## FABP5 – Fatty acid binding protein 5 in Sus scrofa [F6PVY0]

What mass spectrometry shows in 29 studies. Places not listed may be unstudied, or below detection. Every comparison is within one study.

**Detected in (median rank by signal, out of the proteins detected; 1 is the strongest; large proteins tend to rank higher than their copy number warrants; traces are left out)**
pancreatic ductal organoids | #55 of 8300 (1 study)
lung | #140 of 4600 (1 study)
left atrium | #160 of 5200 (1 study)
right atrium | #180 of 5200 (1 study)
lung | #180 of 4200 (2 studies, 120 to 240)
left ventricle | #210 of 5000 (1 study)
right ventricle | #210 of 5000 (1 study)
lung lower lobe | #180 of 3200 (1 study)
lung upper lobe | #200 of 2900 (1 study)
fermented sausage (Sus scrofa with Lactococcus lactis) | #200 of 1900 (1 study)
heart left ventricle | #230 of 2400 (2 studies, 230 to 240)
heart | #240 of 2400 (1 study)
skeletal muscle | #240 of 1900 (2 studies)
airway leukocytes | #270 of 2400 (1 study)
pancreas | #640 of 6500 (2 studies, 510 to 770)
kidney | #480 of 3300 (1 study)
jejunum | #300 of 1300 (1 study)
jejunum (Sus scrofa domesticus with Porcine epidemic diarrhea virus) | #340 of 1300 (1 study)
glomerulus | #360 of 1400 (1 study)
peripheral blood mononuclear cells | #690 of 2800 (1 study)
duodenum | #1000 of 3500 (1 study)
artery | #950 of 2100 (1 study)
vocal fold | #940 of 1600 (1 study)
cerebral cortex | #1700 of 4600 (1 study)
sperm | #1100 of 1700 (1 study)
stomach pylorus | #1600 of 3000 (1 study)
stomach fundus | #1500 of 2400 (1 study)
caudate nucleus | #2300 of 5100 (1 study)
granulosa cells | #1800 of 3100 (1 study)
distal colon | #2000 of 3200 (1 study)
pituitary gland | #2900 of 6400 (1 study)
liver | #2800 of 5600 (1 study)
ileum | #2200 of 3300 (1 study)
endometrium | #3100 of 5100 (1 study)

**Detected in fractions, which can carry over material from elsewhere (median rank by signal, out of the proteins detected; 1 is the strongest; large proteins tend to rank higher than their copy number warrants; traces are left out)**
seminal plasma, extracellular vesicles | #300 of 1700 (2 studies, 120 to 470)
artery, decellularized extracellular matrix | #540 of 2400 (1 study)
kidney, cytosol | #450 of 1600 (1 study)

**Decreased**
Duchenne muscular dystrophy model (DMD exon 52 deletion) vs wild type — skeletal muscle (tibialis cranialis) of 3.5-month-old pigs — 1.9× (n=3)